Proteome of the 1-week-old mouse brain (1 to 460 of 7835)

Whole brains were taken from C57BL/6J pups of both sexes one week after birth, after PBS perfusion through the heart to flush out blood, and analysed by label-free data-independent acquisition mass spectrometry. At this age the mouse brain is still growing fast, with ongoing neuronal migration, axon growth and the start of myelination.

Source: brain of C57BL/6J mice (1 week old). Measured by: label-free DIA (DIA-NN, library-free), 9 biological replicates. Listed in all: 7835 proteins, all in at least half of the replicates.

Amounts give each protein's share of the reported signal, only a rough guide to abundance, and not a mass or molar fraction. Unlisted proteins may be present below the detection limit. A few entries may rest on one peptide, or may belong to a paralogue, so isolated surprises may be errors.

rank	gene	protein_name	share (%)
1	Tuba1a	Tubulin alpha-1A chain	3.4
2	Tubb4b	Tubulin beta-4B chain	2.6
3	H4c1	Histone H4	2.6
4	Actb	Actin, cytoplasmic 1	2.2
5	Tuba4a	Tubulin alpha-4A chain	1.8
6	Ywhae	14-3-3 protein epsilon	1.6
7	Tubb5	Tubulin beta-5 chain	1.3
8	Tubb2a	Tubulin beta-2A chain	1.2
9	H3c1/H3c2	Histone H3.1	1.1
10	Tubb2b	Tubulin beta-2B chain	1.1
11	Eef1a1	Elongation factor 1-alpha 1	1
12	Ppia	Peptidyl-prolyl cis-trans isomerase A	0.85
13	Calm1/Calm2/Calm3	Calmodulin-1	0.78
14	Ywhah	14-3-3 protein eta	0.71
15	Gapdh	Glyceraldehyde-3-phosphate dehydrogenase	0.67
16	Dpysl2	Dihydropyrimidinase-related protein 2	0.64
17	Fabp7	Fatty acid-binding protein, brain	0.62
18	H2bc18	Histone H2B type 2-B	0.61
19	Ywhaz	14-3-3 protein zeta/delta	0.54
20	Dpysl3	Dihydropyrimidinase-related protein 3	0.47
21	Uchl1	Ubiquitin carboxyl-terminal hydrolase isozyme L1	0.42
22	Ckb	Creatine kinase B-type	0.4
23	Atp5f1b	ATP synthase F(1) complex catalytic subunit beta, mitochondrial	0.4
24	Slc25a5	ADP/ATP translocase 2	0.39
25	Hsp90ab1	Heat shock protein HSP 90-beta	0.36
26	Hspa8	Heat shock cognate 71 kDa protein	0.34
27	Cfl1	Cofilin-1	0.34
28	Rps27a	Ubiquitin-ribosomal protein eS31 fusion protein	0.32
29	Ywhag	14-3-3 protein gamma	0.31
30	H1-2	Histone H1.2	0.31
31	Rab15	Ras-related protein Rab-15	0.31
32	Idh1	Isocitrate dehydrogenase [NADP] cytoplasmic	0.29
33	Mif	Macrophage migration inhibitory factor	0.28
34	Slc25a4	ADP/ATP translocase 1	0.28
35	Aldoa	Fructose-bisphosphate aldolase A	0.28
36	Nme1	Nucleoside diphosphate kinase A	0.28
37	Ncam1	Neural cell adhesion molecule 1	0.27
38	Arf2	ADP-ribosylation factor 2	0.27
39	Atp1b1	Sodium/potassium-transporting ATPase subunit beta-1	0.26
40	Hnrnpa2b1	Heterogeneous nuclear ribonucleoproteins A2/B1	0.26
41	Atp5f1a	ATP synthase F(1) complex subunit alpha, mitochondrial	0.26
42	Mdh2	Malate dehydrogenase, mitochondrial	0.25
43	Mapt	Microtubule-associated protein tau	0.24
44	Pafah1b3	Platelet-activating factor acetylhydrolase IB subunit alpha1	0.24
45	Basp1	Brain acid soluble protein 1	0.23
46	Marcks	Myristoylated alanine-rich C-kinase substrate	0.22
47	Gnb2	Guanine nucleotide-binding protein G(I)/G(S)/G(T) subunit beta-2	0.22
48	Stmn1	Stathmin	0.22
49	H1-4	Histone H1.4	0.21
50	Gnao1	Guanine nucleotide-binding protein G(o) subunit alpha	0.21
51	Mdh1	Malate dehydrogenase, cytoplasmic	0.21
52	Eno1	Alpha-enolase	0.21
53	Crmp1	Dihydropyrimidinase-related protein 1	0.21
54	Dpysl5	Dihydropyrimidinase-related protein 5	0.2
55	Fabp5	Fatty acid-binding protein 5	0.2
56	Tubb3	Tubulin beta-3 chain	0.19
57	Pkm	Pyruvate kinase PKM	0.19
58	Prdx2	Peroxiredoxin-2	0.18
59	Ldha	L-lactate dehydrogenase A chain	0.18
60	Tubb6	Tubulin beta-6 chain	0.17
61	Arf5	ADP-ribosylation factor 5	0.17
62	Ywhab	14-3-3 protein beta/alpha	0.17
63	Map1b	Microtubule-associated protein 1B	0.17
64	Gnb1	Guanine nucleotide-binding protein G(I)/G(S)/G(T) subunit beta-1	0.17
65	Stmn2	Stathmin-2	0.17
66	H2ac4/H2ac6/H2ac7/…	Histone H2A type 1-B	0.16
67	Hsp90aa1	Heat shock protein HSP 90-alpha	0.16
68	Gpm6a	Neuronal membrane glycoprotein M6-a	0.16
69	Mtco2	Cytochrome c oxidase subunit 2	0.16
70	Rac1	Ras-related C3 botulinum toxin substrate 1	0.15
71	Atp1a1	Sodium/potassium-transporting ATPase subunit alpha-1	0.15
72	Gdi1	Rab GDP dissociation inhibitor alpha	0.14
73	Hnrnpa3	Heterogeneous nuclear ribonucleoprotein A3	0.14
74	Pfn2	Profilin-2	0.14
75	Vim	Vimentin	0.14
76	Hspa5	Endoplasmic reticulum chaperone BiP	0.14
77	Rtn4	Reticulon-4	0.14
78	Ywhaq	14-3-3 protein theta	0.14
79	Hnrnpa1	Heterogeneous nuclear ribonucleoprotein A1	0.13
80	Eef2	Elongation factor 2	0.13
81	Rtn1	Reticulon-1	0.13
82	Hnrnpk	Heterogeneous nuclear ribonucleoprotein K	0.13
83	Cltc	Clathrin heavy chain 1	0.13
84	Marcksl1	MARCKS-related protein	0.13
85	Slc25a3	Solute carrier family 25 member 3	0.13
86	Vdac1	Non-selective voltage-gated ion channel VDAC1	0.12
87	Cox4i1	Cytochrome c oxidase subunit 4 isoform 1, mitochondrial	0.12
88	Cycs	Cytochrome c, somatic	0.12
89	Pebp1	Phosphatidylethanolamine-binding protein 1	0.12
90	Tubal3	Tubulin alpha chain-like 3	0.12
91	Eif4a1	Eukaryotic initiation factor 4A-I	0.12
92	Ube2v2	Ubiquitin-conjugating enzyme E2 variant 2	0.11
93	H1-5	Histone H1.5	0.11
94	Atp1a2	Sodium/potassium-transporting ATPase subunit alpha-2	0.11
95	Psip1	PC4 and SFRS1-interacting protein	0.11
96	Fscn1	Fascin	0.11
97	Acot7	Cytosolic acyl coenzyme A thioester hydrolase	0.11
98	Gng2	Guanine nucleotide-binding protein G(I)/G(S)/G(O) subunit gamma-2	0.11
99	Stxbp1	Syntaxin-binding protein 1	0.11
100	Cs	Citrate synthase, mitochondrial	0.11
101	Eif5a	Eukaryotic translation initiation factor 5A-1	0.11
102	Calr	Calreticulin	0.11
103	Hspd1	60 kDa heat shock protein, mitochondrial	0.11
104	Hsp90b1	Endoplasmin	0.11
105	Dpysl4	Dihydropyrimidinase-related protein 4	0.11
106	Rps9	Small ribosomal subunit protein uS4	0.1
107	Gdi2	Rab GDP dissociation inhibitor beta	0.1
108	Pfn1	Profilin-1	0.1
109	Tkt	Transketolase	0.1
110	Pgam1	Phosphoglycerate mutase 1	0.1
111	Rpl27a	Large ribosomal subunit protein uL15	0.1
112	Psap	Prosaposin	0.1
113	Map2	Microtubule-associated protein 2	0.1
114	Cox6c	Cytochrome c oxidase subunit 6C	0.099
115	Hnrnpu	Heterogeneous nuclear ribonucleoprotein U	0.098
116	Hspe1	10 kDa heat shock protein, mitochondrial	0.098
117	Vcp	Transitional endoplasmic reticulum ATPase	0.096
118	Tpi1	Triosephosphate isomerase	0.096
119	Cox6b1	Cytochrome c oxidase subunit 6B1	0.094
120	Atp6v1a	V-type proton ATPase catalytic subunit A	0.092
121	Rab10	Ras-related protein Rab-10	0.092
122	Dync1h1	Cytoplasmic dynein 1 heavy chain 1	0.092
123	Srsf3	Serine/arginine-rich splicing factor 3	0.091
124	Sfpq	Splicing factor, proline- and glutamine-rich	0.091
125	Ptms	Parathymosin	0.09
126	Dbi	Acyl-CoA-binding protein	0.09
127	Ptges3	Prostaglandin E synthase 3	0.089
128	Syp	Synaptophysin	0.089
129	Pgk1	Phosphoglycerate kinase 1	0.088
130	Hmgcs1	Hydroxymethylglutaryl-CoA synthase, cytoplasmic	0.088
131	Ppp2r1a	Serine/threonine-protein phosphatase 2A 65 kDa regulatory subunit A alpha isoform	0.088
132	Ldhb	L-lactate dehydrogenase B chain	0.087
133	Rab14	Ras-related protein Rab-14	0.087
134	Dnm3	Dynamin-3	0.087
135	Hnrnpd	Heterogeneous nuclear ribonucleoprotein D0	0.086
136	Cox5a	Cytochrome c oxidase subunit 5A, mitochondrial	0.086
137	Aco2	Aconitate hydratase, mitochondrial	0.085
138	Uba1	Ubiquitin-like modifier-activating enzyme 1	0.084
139	Ppp2ca	Serine/threonine-protein phosphatase 2A catalytic subunit alpha isoform	0.084
140	Arhgdia	Rho GDP-dissociation inhibitor 1	0.084
141	Atp5if1	ATPase inhibitor, mitochondrial	0.084
142	Vsnl1	Visinin-like protein 1	0.083
143	Txn	Thioredoxin	0.083
144	Sod1	Superoxide dismutase [Cu-Zn]	0.083
145	Prdx1	Peroxiredoxin-1	0.083
146	Rps18	Small ribosomal subunit protein uS13	0.082
147	Fus	RNA-binding protein FUS	0.082
148	Rpl12	Large ribosomal subunit protein uL11	0.082
149	Hnrnph1	Heterogeneous nuclear ribonucleoprotein H	0.082
150	Rhoa	Transforming protein RhoA	0.082
151	Atp5mf	ATP synthase F(0) complex subunit f, mitochondrial	0.081
152	Pafah1b2	Platelet-activating factor acetylhydrolase IB subunit alpha2	0.081
153	Cox5b	Cytochrome c oxidase subunit 5B, mitochondrial	0.081
154	Prdx5	Peroxiredoxin-5, mitochondrial	0.081
155	Hint1	Adenosine 5'-monophosphoramidase HINT1	0.081
156	Ppp3ca	Protein phosphatase 3 catalytic subunit alpha	0.081
157	Rps3a	Small ribosomal subunit protein eS1	0.081
158	Rps16	Small ribosomal subunit protein uS9	0.081
159	Aldh1l1	Cytosolic 10-formyltetrahydrofolate dehydrogenase	0.08
160	Sepsecs	O-phosphoseryl-tRNA(Sec) selenium transferase	0.079
161	Rps3	Small ribosomal subunit protein uS3	0.079
162	Got2	Aspartate aminotransferase, mitochondrial	0.079
163	Snca	Alpha-synuclein	0.077
164	Rps20	Small ribosomal subunit protein uS10	0.077
165	Pdia3	Protein disulfide-isomerase A3	0.077
166	Nsf	Vesicle-fusing ATPase	0.076
167	Eef1b	Elongation factor 1-beta	0.076
168	Atp2a2	Sarcoplasmic/endoplasmic reticulum calcium ATPase 2	0.075
169	Fkbp1a	Peptidyl-prolyl cis-trans isomerase FKBP1A	0.075
170	Atp5pb	ATP synthase peripheral stalk subunit b, mitochondrial	0.075
171	Ran	GTP-binding nuclear protein Ran	0.074
172	Prkacb	cAMP-dependent protein kinase catalytic subunit beta	0.074
173	Rplp2	Large ribosomal subunit protein P2	0.073
174	Cdc42	Cell division control protein 42 homolog	0.073
175	Ddah1	N(G),N(G)-dimethylarginine dimethylaminohydrolase 1	0.073
176	Glud1	Glutamate dehydrogenase 1, mitochondrial	0.072
177	Oxct1	Succinyl-CoA:3-ketoacid coenzyme A transferase 1, mitochondrial	0.072
178	Ap2b1	AP-2 complex subunit beta	0.072
179	Rps15a	Small ribosomal subunit protein uS8	0.072
180	Rps7	Small ribosomal subunit protein eS7	0.071
181	Rpl10	Large ribosomal subunit protein uL16	0.07
182	Gnai2	Guanine nucleotide-binding protein G(i) subunit alpha-2	0.07
183	Cotl1	Coactosin-like protein	0.07
184	Vdac2	Non-selective voltage-gated ion channel VDAC2	0.07
185	Rps25	Small ribosomal subunit protein eS25	0.07
186	Cxadr	Coxsackievirus and adenovirus receptor homolog	0.07
187	Rpl35a	Large ribosomal subunit protein eL33	0.07
188	Sptan1	Spectrin alpha chain, non-erythrocytic 1	0.07
189	Rps13	Small ribosomal subunit protein uS15	0.069
190	Rpl6	Large ribosomal subunit protein eL6	0.069
191	Fabp3	Fatty acid-binding protein, heart	0.069
192	Cct3	T-complex protein 1 subunit gamma	0.069
193	Rps6	Small ribosomal subunit protein eS6	0.069
194	Dynll2	Dynein light chain 2, cytoplasmic	0.068
195	Hk1	Hexokinase-1	0.068
196	Rpl30	Large ribosomal subunit protein eL30	0.068
197	Dstn	Destrin	0.068
198	Ndufa4	Cytochrome c oxidase subunit NDUFA4	0.068
199	Hmgb1	High mobility group protein B1	0.068
200	Ube2n	Ubiquitin-conjugating enzyme E2 N	0.068
201	Park7	Parkinson disease protein 7 homolog	0.067
202	Rab11b	Ras-related protein Rab-11B	0.067
203	Rack1	Small ribosomal subunit protein RACK1	0.067
204	Ap2s1	AP-2 complex subunit sigma	0.066
205	Rpl22	Large ribosomal subunit protein eL22	0.066
206	Anp32a	Acidic leucine-rich nuclear phosphoprotein 32 family member A	0.066
207	Nme2	Nucleoside diphosphate kinase B	0.066
208	Rps21	Small ribosomal subunit protein eS21	0.066
209	Cplx2	Complexin-2	0.065
210	Npm1	Nucleophosmin	0.065
211	Rpl18	Large ribosomal subunit protein eL18	0.065
212	Ddx5	Probable ATP-dependent RNA helicase DDX5	0.065
213	Atp5pd	ATP synthase peripheral stalk subunit d, mitochondrial	0.065
214	Vat1	Synaptic vesicle membrane protein VAT-1 homolog	0.064
215	Rpsa	Small ribosomal subunit protein uS2	0.064
216	Rps26	Small ribosomal subunit protein eS26	0.064
217	Rab1a	Ras-related protein Rab-1A	0.064
218	Uqcrfs1	Cytochrome b-c1 complex subunit Rieske, mitochondrial	0.064
219	Dbn1	Drebrin	0.064
220	Pcbp1	Poly(rC)-binding protein 1	0.064
221	Rpl11	Large ribosomal subunit protein uL5	0.064
222	Rpl27	Large ribosomal subunit protein eL27	0.063
223	Rpl14	Large ribosomal subunit protein eL14	0.063
224	Rpl13	Large ribosomal subunit protein eL13	0.063
225	Sncb	Beta-synuclein	0.063
226	Srsf2	Serine/arginine-rich splicing factor 2	0.063
227	Atp6v1b2	V-type proton ATPase subunit B, brain isoform	0.063
228	Gna13	Guanine nucleotide-binding protein subunit alpha-13	0.063
229	Capza2	F-actin-capping protein subunit alpha-2	0.062
230	Atp5f1c	ATP synthase F(1) complex subunit gamma, mitochondrial	0.062
231	Cmpk1	UMP-CMP kinase	0.062
232	Rps4x	Small ribosomal subunit protein eS4	0.062
233	Rpl7	Large ribosomal subunit protein uL30	0.062
234	Snap25	Synaptosomal-associated protein 25	0.062
235	Rpl10a	Large ribosomal subunit protein uL1	0.061
236	Ddx39b	Spliceosome RNA helicase Ddx39b	0.061
237	Acat1	Acetyl-CoA acetyltransferase, mitochondrial	0.061
238	Vdac3	Non-selective voltage-gated ion channel VDAC3	0.061
239	Rpl4	Large ribosomal subunit protein uL4	0.06
240	Rab3a	Ras-related protein Rab-3A	0.06
241	Pcp4	Calmodulin regulator protein PCP4	0.06
242	Syngr3	Synaptogyrin-3	0.06
243	Dnm1	Dynamin-1	0.06
244	Hnrnpab	Heterogeneous nuclear ribonucleoprotein A/B	0.06
245	Bdh1	D-beta-hydroxybutyrate dehydrogenase, mitochondrial	0.059
246	Rps14	Small ribosomal subunit protein uS11	0.059
247	Rps27	Small ribosomal subunit protein eS27	0.058
248	Pcbp2	Poly(rC)-binding protein 2	0.058
249	Matr3	Matrin-3	0.058
250	Macroh2a1	Core histone macro-H2A.1	0.058
251	Cntn1	Contactin-1	0.058
252	Pafah1b1	Platelet-activating factor acetylhydrolase IB subunit beta	0.058
253	Rpl3	Large ribosomal subunit protein uL3	0.057
254	Actr2	Actin-related protein 2	0.057
255	Rpl13a	Large ribosomal subunit protein uL13	0.057
256	Rpl8	Large ribosomal subunit protein uL2	0.057
257	Mapre1	Microtubule-associated protein RP/EB family member 1	0.057
258	Map6	Microtubule-associated protein 6	0.057
259	Ddx3x	ATP-dependent RNA helicase DDX3X	0.056
260	Myl6	Myosin light polypeptide 6	0.056
261	Mapk1	Mitogen-activated protein kinase 1	0.056
262	Hnrnpc	Heterogeneous nuclear ribonucleoproteins C1/C2	0.056
263	Psma1	Proteasome subunit alpha type-1	0.056
264	Vamp3	Vesicle-associated membrane protein 3	0.056
265	Rpl26	Large ribosomal subunit protein uL24	0.056
266	Ppp1ca	Serine/threonine-protein phosphatase PP1-alpha catalytic subunit	0.055
267	Atp5f1d	ATP synthase F(1) complex subunit delta, mitochondrial	0.055
268	Arpc4	Actin-related protein 2/3 complex subunit 4	0.055
269	Rab35	Ras-related protein Rab-35	0.055
270	Rps28	Small ribosomal subunit protein eS28	0.055
271	Ckmt1	Creatine kinase U-type, mitochondrial	0.055
272	Atp5po	ATP synthase peripheral stalk subunit OSCP, mitochondrial	0.055
273	Stx1b	Syntaxin-1B	0.055
274	Actr1a	Alpha-centractin	0.055
275	Rpl35	Large ribosomal subunit protein uL29	0.055
276	Dclk1	Serine/threonine-protein kinase DCLK1	0.054
277	Cct7	T-complex protein 1 subunit eta	0.054
278	Rps8	Small ribosomal subunit protein eS8	0.054
279	Rpl7a	Large ribosomal subunit protein eL8	0.053
280	Gpi	Glucose-6-phosphate isomerase	0.053
281	Dlat	Dihydrolipoyllysine-residue acetyltransferase component of pyruvate dehydrogenase complex, mitochondrial	0.053
282	H1-0	Histone H1.0	0.053
283	Sptbn1	Spectrin beta chain, non-erythrocytic 1	0.053
284	Ppib	Peptidyl-prolyl cis-trans isomerase B	0.053
285	Rab5b	Ras-related protein Rab-5B	0.053
286	Pgrmc1	Membrane-associated progesterone receptor component 1	0.052
287	Eef1g	Elongation factor 1-gamma	0.052
288	Cct8	T-complex protein 1 subunit theta	0.052
289	Cct6a	T-complex protein 1 subunit zeta	0.052
290	Rplp0	Large ribosomal subunit protein uL10	0.052
291	Glul	Glutamine synthetase	0.052
292	Rpl19	Large ribosomal subunit protein eL19	0.052
293	Cyrib	CYFIP-related Rac1 interactor B	0.052
294	Rps2	Small ribosomal subunit protein uS5	0.052
295	Rps11	Small ribosomal subunit protein uS17	0.052
296	Rbmx	RNA-binding motif protein, X chromosome	0.051
297	Casp3	Caspase-3	0.051
298	Actn4	Alpha-actinin-4	0.051
299	Pdha1	Pyruvate dehydrogenase E1 component subunit alpha, somatic form, mitochondrial	0.051
300	Hnrnpl	Heterogeneous nuclear ribonucleoprotein L	0.051
301	Rpl32	Large ribosomal subunit protein eL32	0.051
302	Cct4	T-complex protein 1 subunit delta	0.051
303	Rpl34	Large ribosomal subunit protein eL34	0.051
304	Eef1a2	Elongation factor 1-alpha 2	0.051
305	Atp6v1e1	V-type proton ATPase subunit E 1	0.051
306	Ly6h	Lymphocyte antigen 6H	0.05
307	Cct5	T-complex protein 1 subunit epsilon	0.05
308	Ap2m1	AP-2 complex subunit mu	0.05
309	Syncrip	Heterogeneous nuclear ribonucleoprotein Q	0.05
310	Ncald	Neurocalcin-delta	0.05
311	Nudt3	Diphosphoinositol polyphosphate phosphohydrolase 1	0.049
312	Calb1	Calbindin	0.049
313	Map1lc3b	Microtubule-associated protein 1 light chain 3 beta	0.049
314	Acsl6	Long-chain-fatty-acid--CoA ligase 6	0.049
315	Clta	Clathrin light chain A	0.049
316	Rpl15	Large ribosomal subunit protein eL15	0.049
317	Hnrnpm	Heterogeneous nuclear ribonucleoprotein M	0.049
318	Eno2	Gamma-enolase	0.049
319	Cct2	T-complex protein 1 subunit beta	0.049
320	Idh3a	Isocitrate dehydrogenase [NAD] subunit alpha, mitochondrial	0.048
321	Wdr1	WD repeat-containing protein 1	0.048
322	Atp1a3	Sodium/potassium-transporting ATPase subunit alpha-3	0.048
323	Fasn	Fatty acid synthase	0.048
324	Atp5pf	ATP synthase peripheral stalk subunit F6, mitochondrial	0.048
325	Rps10	Small ribosomal subunit protein eS10	0.048
326	Nptn	Neuroplastin	0.047
327	Gap43	Neuromodulin	0.047
328	Rpl23	Large ribosomal subunit protein uL14	0.047
329	Srsf1	Serine/arginine-rich splicing factor 1	0.047
330	Arpc3	Actin-related protein 2/3 complex subunit 3	0.047
331	Rps19	Small ribosomal subunit protein eS19	0.047
332	Uqcrc1	Cytochrome b-c1 complex subunit 1, mitochondrial	0.046
333	Pabpc1	Polyadenylate-binding protein 1	0.046
334	Rps12	Small ribosomal subunit protein eS12	0.046
335	Hnrnpf	Heterogeneous nuclear ribonucleoprotein F	0.046
336	Atp1b2	Sodium/potassium-transporting ATPase subunit beta-2	0.046
337	Rpl36	Large ribosomal subunit protein eL36	0.046
338	Snrpe	Small nuclear ribonucleoprotein E	0.046
339	Phyhipl	Phytanoyl-CoA hydroxylase-interacting protein-like	0.045
340	Gabarapl2	Gamma-aminobutyric acid receptor-associated protein-like 2	0.045
341	Ptma	Prothymosin alpha	0.045
342	Got1	Aspartate aminotransferase, cytoplasmic	0.045
343	Rpl28	Large ribosomal subunit protein eL28	0.045
344	Atp6v0d1	V-type proton ATPase subunit d 1	0.045
345	Lasp1	LIM and SH3 domain protein 1	0.045
346	Uqcrc2	Cytochrome b-c1 complex subunit 2, mitochondrial	0.044
347	Aldoc	Fructose-bisphosphate aldolase C	0.044
348	Tpm3	Tropomyosin alpha-3 chain	0.044
349	Rab6a	Ras-related protein Rab-6A	0.044
350	Slc3a2	Amino acid transporter heavy chain SLC3A2	0.043
351	Prkar2b	cAMP-dependent protein kinase type II-beta regulatory subunit	0.043
352	Rpl18a	Large ribosomal subunit protein eL20	0.043
353	Nono	Non-POU domain-containing octamer-binding protein	0.043
354	Atp5f1e	ATP synthase F(1) complex subunit epsilon, mitochondrial	0.043
355	Srsf6	Serine/arginine-rich splicing factor 6	0.043
356	Rpl21	Large ribosomal subunit protein eL21	0.043
357	Tpm3-rs7	Tropomyosin 3, related sequence 7	0.043
358	Gstp1	Glutathione S-transferase P 1	0.043
359	Ncl	Nucleolin	0.043
360	Camk2d	Calcium/calmodulin-dependent protein kinase type II subunit delta	0.043
361	Rpl23a	Large ribosomal subunit protein uL23	0.042
362	Psma6	Proteasome subunit alpha type-6	0.042
363	Snrpb	Small nuclear ribonucleoprotein-associated protein B	0.042
364	Rtn3	Reticulon-3	0.042
365	Dnttip2	Deoxynucleotidyltransferase terminal-interacting protein 2	0.042
366	Arpc1a	Actin-related protein 2/3 complex subunit 1A	0.042
367	Pfkm	ATP-dependent 6-phosphofructokinase, muscle type	0.042
368	Psmb2	Proteasome subunit beta type-2	0.042
369	Khdrbs1	KH domain-containing, RNA-binding, signal transduction-associated protein 1	0.042
370	Rpl17	Large ribosomal subunit protein uL22	0.042
371	Tcp1	T-complex protein 1 subunit alpha	0.042
372	Akr1e2	1,5-anhydro-D-fructose reductase	0.042
373	Dctn2	Dynactin subunit 2	0.042
374	Septin11	Septin-11	0.042
375	Rab2a	Ras-related protein Rab-2A	0.042
376	Psma4	Proteasome subunit alpha type-4	0.042
377	Cap1	Adenylyl cyclase-associated protein 1	0.042
378	Rap1b	Ras-related protein Rap-1b	0.041
379	Lmnb1	Lamin-B1	0.041
380	Crip2	Cysteine-rich protein 2	0.041
381	Gstm1	Glutathione S-transferase Mu 1	0.041
382	Rpl36a	Large ribosomal subunit protein eL42	0.041
383	L1cam	Neural cell adhesion molecule L1	0.041
384	Atp5me	ATP synthase F(0) complex subunit e, mitochondrial	0.041
385	Ptpro	Receptor-type tyrosine-protein phosphatase O	0.041
386	Ptbp2	Polypyrimidine tract-binding protein 2	0.04
387	Cox7a2	Cytochrome c oxidase subunit 7A2, mitochondrial	0.04
388	Atp2b1	Plasma membrane calcium-transporting ATPase 1	0.04
389	Capzb	F-actin-capping protein subunit beta	0.04
390	Syt1	Synaptotagmin-1	0.04
391	Rps23	Small ribosomal subunit protein uS12	0.04
392	Rpl24	Large ribosomal subunit protein eL24	0.04
393	Slc25a22	Mitochondrial glutamate carrier 1	0.04
394	Hspa9	Stress-70 protein, mitochondrial	0.04
395	Sh3bgrl3	SH3 domain-binding glutamic acid-rich-like protein 3	0.04
396	Rab7a	Ras-related protein Rab-7a	0.04
397	Usp5	Ubiquitin carboxyl-terminal hydrolase 5	0.04
398	Hnrnpa0	Heterogeneous nuclear ribonucleoprotein A0	0.04
399	Gpm6b	Neuronal membrane glycoprotein M6-b	0.039
400	Tecpr2	Tectonin beta-propeller repeat-containing 2	0.039
401	Ogn	Mimecan	0.039
402	Skp1	S-phase kinase-associated protein 1	0.039
403	Cfl2	Cofilin-2	0.039
404	Psma7	Proteasome subunit alpha type-7	0.039
405	Acat2	Acetyl-CoA acetyltransferase, cytosolic	0.039
406	Arf4	ADP-ribosylation factor 4	0.039
407	Prdx6	Peroxiredoxin-6	0.039
408	Tubb4a	Tubulin beta-4A chain	0.039
409	Sumo2	Small ubiquitin-related modifier 2	0.038
410	Rhob	Rho-related GTP-binding protein RhoB	0.038
411	Ralb	Ras-related protein Ral-B	0.038
412	Atp6v0a1	V-type proton ATPase 116 kDa subunit a 1	0.038
413	Thy1	Thy-1 membrane glycoprotein	0.038
414	Rps5	Small ribosomal subunit protein uS7	0.038
415	Dnm1l	Dynamin-1-like protein	0.038
416	Canx	Calnexin	0.038
417	St13	Hsc70-interacting protein	0.038
418	Ppa1	Inorganic pyrophosphatase	0.038
419	Cyc1	Cytochrome c1, heme protein, mitochondrial	0.038
420	Arpc5	Actin-related protein 2/3 complex subunit 5	0.038
421	Pdhb	Pyruvate dehydrogenase E1 component subunit beta, mitochondrial	0.037
422	Otub1	Ubiquitin thioesterase OTUB1	0.037
423	Arpc2	Actin-related protein 2/3 complex subunit 2	0.037
424	Hspa4	Heat shock 70 kDa protein 4	0.037
425	Tpt1	Translationally-controlled tumor protein	0.037
426	Myh10	Myosin-10	0.037
427	Prdx4	Peroxiredoxin-4	0.037
428	Actr3	Actin-related protein 3	0.037
429	Gna11	Guanine nucleotide-binding protein subunit alpha-11	0.037
430	Rpl9	Large ribosomal subunit protein uL6	0.037
431	Rps17	Small ribosomal subunit protein eS17	0.036
432	Mocs3	Adenylyltransferase and sulfurtransferase MOCS3	0.036
433	Banf1	Barrier-to-autointegration factor	0.036
434	Camk2a	Calcium/calmodulin-dependent protein kinase type II subunit alpha	0.036
435	Epb41l1	Band 4.1-like protein 1	0.036
436	Cpt1b	Carnitine O-palmitoyltransferase 1, muscle isoform	0.036
437	Dlst	Dihydrolipoyllysine-residue succinyltransferase component of 2-oxoglutarate dehydrogenase complex, mitochondrial	0.035
438	Phgdh	D-3-phosphoglycerate dehydrogenase	0.035
439	Myh9	Myosin-9	0.035
440	Mettl13	eEF1A lysine and N-terminal methyltransferase	0.035
441	Celf2	CUGBP Elav-like family member 2	0.035
442	Psmb1	Proteasome subunit beta type-1	0.035
443	Slc17a6	Vesicular glutamate transporter 2	0.035
444	Uqcrq	Cytochrome b-c1 complex subunit 8	0.035
445	Ak1	Adenylate kinase isoenzyme 1	0.035
446	Rpl31	Large ribosomal subunit protein eL31	0.035
447	Cubn	Cubilin	0.035
448	Camk2b	Calcium/calmodulin-dependent protein kinase type II subunit beta	0.035
449	Stip1	Stress-induced-phosphoprotein 1	0.035
450	H2az1/H2az2	Histone H2A.Z	0.035
451	Septin7	Septin-7	0.035
452	Ina	Alpha-internexin	0.035
453	Ybx1	Y-box-binding protein 1	0.035
454	Atox1	Copper transport protein ATOX1	0.035
455	Taldo1	Transaldolase	0.035
456	Scrn1	Secernin-1	0.035
457	Pdia6	Protein disulfide-isomerase A6	0.034
458	Pa2g4	Proliferation-associated protein 2G4	0.034
459	Fkbp3	Peptidyl-prolyl cis-trans isomerase FKBP3	0.034
460	H2bc26/H2bu2	Histone H2B type 3-B	0.034

Tubulins dominate the top of the list, together with proteins of growing neurons and their precursors such as Dpysl2, Dpysl3, Stmn1, Basp1, Marcks and Tau, which fits an immature brain still extending axons and dendrites. Brain fatty acid-binding protein (Fabp7), a marker of radial glia, is also prominent. Histones rank high as well, as expected for a tissue with many densely packed, still-dividing cells.